SPAC12G12.09 (Uncharacterized protein C12G12.09) in Schizosaccharomyces pombe

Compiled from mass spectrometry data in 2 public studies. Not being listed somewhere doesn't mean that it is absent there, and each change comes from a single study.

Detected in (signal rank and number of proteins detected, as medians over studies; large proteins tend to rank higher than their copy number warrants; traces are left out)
- cultured cells [rank 2100 of 3600 (1 study)]

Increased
- Schizosaccharomyces pombe whole-cell lysates | phosphate-free medium for 12 h vs before starvation | 1.3-fold
- Schizosaccharomyces pombe whole-cell lysates | phosphate-free medium for 24 h vs before starvation | 1.4-fold